== lsm-6 – LSM Sm-like protein in Caenorhabditis elegans ==

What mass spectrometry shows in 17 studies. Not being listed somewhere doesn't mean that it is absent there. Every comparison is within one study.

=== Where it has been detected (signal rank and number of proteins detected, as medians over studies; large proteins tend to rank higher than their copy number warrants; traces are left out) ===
- whole body [rank 1200 of 5100 (5 studies, 860 to 1700)]
- gonad [rank 1300 of 2500 (1 study)]
- whole animal [rank 1900 of 5000 (3 studies, 1800 to 2400)]
- adult worm [rank 1200 of 1900 (1 study)]
- whole organism [rank 1900 of 4100 (4 studies, 1500 to 2100)]
- young adult [rank 2200 of 5200 (2 studies, 1800 to 2600)]
- dauer larva [rank 1800 of 3100 (1 study)]
- larva [rank 2000 of 3300 (1 study)]

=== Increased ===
- single whole adult Caenorhabditis elegans worms; adult day 10 vs adult day 1: 1.5x (n=10)
- single whole adult Caenorhabditis elegans worms; adult day 10 vs adult day 5: 1.5x (n=10)
- whole adult C. elegans worms; day 5 vs day 1 of adulthood, wild type: 1.9x (n=4)

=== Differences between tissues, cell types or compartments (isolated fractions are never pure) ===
- Caenorhabditis elegans; gonad vs intestine, single-worm tissue: 5.5x higher (n=6)
- Caenorhabditis elegans; gonad vs intestine, tissue pooled from five worms: 2.7x higher (n=4)